L-sorbosone dehydrogenase (PP_3613), Pseudomonas putida [Q88GV4]

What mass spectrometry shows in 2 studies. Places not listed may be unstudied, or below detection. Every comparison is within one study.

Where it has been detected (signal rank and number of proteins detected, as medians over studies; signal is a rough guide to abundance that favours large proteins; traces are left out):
cultured cells; no. 2600 of 3700 (1 study)

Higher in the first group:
1 g/L isoprenol vs no isoprenol, in Pseudomonas putida KT2440 carrying an empty vector: 3.8x (n=4)
24 h vs 8 h in deepwell plates, in Pseudomonas putida KT2440 engineered strain 2595: quantified only in deepwell 24 h (n=3)
48 h vs 8 h in deepwell plates, in Pseudomonas putida KT2440 engineered strain 2595: quantified only in deepwell 48 h (n=3)